## arg-8 – Acetylornithine aminotransferase, mitochondrial in Neurospora crassa

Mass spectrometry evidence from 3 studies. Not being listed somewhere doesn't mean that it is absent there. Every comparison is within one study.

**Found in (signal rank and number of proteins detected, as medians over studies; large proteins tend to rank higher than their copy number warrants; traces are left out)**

mycelium; no. 400 of 3600 (1 study)
cultured cells; no. 420 of 3200 (2 studies, 380 to 460)
conidia; no. 700 of 3600 (1 study)